Title: hoe1 – FI04465p in Drosophila melanogaster

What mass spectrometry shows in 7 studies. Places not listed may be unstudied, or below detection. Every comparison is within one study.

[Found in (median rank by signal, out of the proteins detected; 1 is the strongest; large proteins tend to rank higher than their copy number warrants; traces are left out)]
- head  no. 950 of 5300 (3 studies, 430 to 1200)
- whole body  no. 1400 of 4900 (2 studies, 1300 to 1400)
- female reproductive tract  no. 860 of 1700 (1 study)
- testis  no. 2200 of 5700 (1 study)

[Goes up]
- fat body of third instar Drosophila melanogaster larvae | POLγ exonuclease-deficient mtDNA mutator vs tamas wild-type control | 4.7x (n=4)
- whole third instar Drosophila melanogaster larvae | POLγ exonuclease-deficient mtDNA mutator vs tamas wild-type control | 1.7x (n=4)